Plasmodium falciparum PF3D7_1010500 (Ankyrin-repeat protein, putative)

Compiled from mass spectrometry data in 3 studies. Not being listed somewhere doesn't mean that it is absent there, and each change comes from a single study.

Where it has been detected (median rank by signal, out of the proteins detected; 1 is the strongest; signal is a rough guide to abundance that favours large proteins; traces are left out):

• stage V gametocytes [no. 1100 of 2300 (1 study)]
• asexual blood stage (Plasmodium falciparum with Homo sapiens) [no. 4000 of 5900 (1 study)]

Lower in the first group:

• DPL deletion vs wild type, day 6 — Plasmodium falciparum IGP2 gametocytes in cultured human red blood cells — quantified only in WT day 6 (n=4)
• DPL deletion vs wild type, day 9 — Plasmodium falciparum IGP2 gametocytes in cultured human red blood cells — 2.9× (n=4)